**Caenorhabditis elegans dhs-2 – DeHydrogenases, Short chain [O01758]**

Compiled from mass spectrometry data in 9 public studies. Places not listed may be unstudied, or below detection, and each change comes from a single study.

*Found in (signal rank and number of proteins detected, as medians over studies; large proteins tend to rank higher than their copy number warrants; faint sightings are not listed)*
- intestine — rank 1500 of 2100 (1 study)
- whole organism — rank 2400 of 5300 (1 study)
- whole animal — rank 2800 of 6000 (1 study)
- young adult — rank 3000 of 5400 (1 study)
- whole body — rank 3100 of 4900 (2 studies, 2900 to 3200)

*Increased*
- added Sip1 vs no added chaperone [insoluble fraction of lysate from non-synchronized hsp-17 deletion Caenorhabditis elegans heated at 37 °C]: 1.9x (n=4)
- adult day 12 vs adult day 2, both control RNAi [whole adult Caenorhabditis elegans worms fed E. coli HT115]: 1.5x (n=5)

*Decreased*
- UV-B (60 mJ/cm2, 6 h) vs mock treatment [whole L1 larvae of Caenorhabditis elegans lin-52(n771) mutants]: 1.8x (n=5)
- day 6 vs day 0, wild type [insoluble protein aggregates from Caenorhabditis elegans]: 5.6x (n=3)
- added Hsp17 vs no added chaperone [soluble fraction of lysate from non-synchronized hsp-17 deletion Caenorhabditis elegans heated at 37 °C]: 1.6x (n=4)
- added Sip1 vs no added chaperone [soluble fraction of lysate from non-synchronized hsp-17 deletion Caenorhabditis elegans heated at 37 °C]: 3.1x (n=4)
- tif-1A RNAi vs control RNAi at adult day 12 [whole adult Caenorhabditis elegans worms fed E. coli HT115]: 2x (n=5)
- ncl-1 RNAi vs control RNAi at adult day 12 [whole adult Caenorhabditis elegans worms fed E. coli HT115]: 1.5x (n=5)

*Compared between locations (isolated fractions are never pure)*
- gonad vs intestine, single-worm tissue [Caenorhabditis elegans]: quantified only in intestine, 1 worm (n=6)
- gonad vs intestine, tissue pooled from five worms [Caenorhabditis elegans]: quantified only in intestine, 5 worms (n=4)
- gonad vs intestine [Caenorhabditis elegans]: quantified only in intestine (n=3)